Homo sapiens IGLV2-8, Immunoglobulin lambda variable 2-8

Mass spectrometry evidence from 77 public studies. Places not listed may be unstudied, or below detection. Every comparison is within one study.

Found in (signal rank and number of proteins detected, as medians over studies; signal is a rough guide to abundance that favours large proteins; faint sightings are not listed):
- blood serum [no. 140 of 400 (13 studies, middle half 110 to 170)]
- blood plasma [no. 140 of 390 (22 studies, middle half 120 to 170)]
- urine [no. 370 of 2100 (4 studies, 270 to 520)]
- aqueous humor [no. 350 of 780 (3 studies, 280 to 360)]
- cerebrospinal fluid [no. 430 of 1100 (8 studies, middle half 270 to 540)]
- bile [no. 690 of 2000 (2 studies, 600 to 780)]
- gingival crevicular fluid [no. 480 of 880 (1 study)]
- uterine fluid [no. 800 of 2400 (1 study)]
- ovarian tumor [no. 2300 of 8900 (1 study)]
- sonicate fluid [no. 1400 of 2700 (1 study)]
- colon goblet cells [no. 2200 of 6800 (1 study)]
- lung tumor [no. 2600 of 6800 (2 studies, 1800 to 3400)]
- liver [no. 2700 of 7000 (3 studies, 1800 to 2700)]
- bronchoalveolar lavage fluid [no. 2300 of 4600 (1 study)]
- heart [no. 2400 of 4400 (1 study)]
- lung [no. 3800 of 9800 (2 studies, 3100 to 4500)]
- left ventricle [no. 3000 of 5800 (2 studies, 2400 to 3600)]
- colon [no. 2800 of 4400 (2 studies, 940 to 4700)]
- peripheral blood mononuclear cells [no. 4100 of 6300 (1 study)]
- medulloblastoma [no. 5000 of 8200 (1 study)]
- medulloblastoma tumor [no. 5000 of 8300 (1 study)]

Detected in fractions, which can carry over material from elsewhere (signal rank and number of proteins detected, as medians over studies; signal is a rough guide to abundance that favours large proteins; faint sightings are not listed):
- blood plasma, extracellular vesicles [no. 170 of 740 (5 studies, 36 to 550)]
- saliva, extracellular vesicles [no. 290 of 1100 (1 study)]

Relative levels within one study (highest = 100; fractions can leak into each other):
- fractions of blood plasma: whole 100, extracellular vesicles 55

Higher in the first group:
- non-peripartum cardiomyopathy vs healthy donors [left ventricular myocardium of adult women]: 2.3x (n=4)
- recipients 4 weeks after transplantation vs donors before transplantation [urine of people in living kidney transplantation]: 3.9x (n=23)
- reconditioning with whole blood vs decellularized [tissue-engineered human veins]: 4x (n=15)

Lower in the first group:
- 7 days storage vs immediate processing, citrate tube [large extracellular vesicles isolated from blood plasma of healthy adults]: 4.1x (n=3)

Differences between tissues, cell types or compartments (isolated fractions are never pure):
- extracellular vesicles vs neat plasma [Homo sapiens blood plasma]: 3.6x higher (n=2, technical repeats)